**Danio rerio si:ch211-66k16.27 Apoptosis-associated speck-like protein containing a CARD isoform X1**

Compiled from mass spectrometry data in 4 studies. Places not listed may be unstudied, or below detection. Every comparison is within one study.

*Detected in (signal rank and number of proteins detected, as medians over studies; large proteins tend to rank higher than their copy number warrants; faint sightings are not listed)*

PAC2 cells; #2900 of 6400 (1 study)
larval trunk; #2800 of 5700 (1 study)
liver; #2800 of 5200 (1 study)
atrium; #3100 of 5300 (1 study)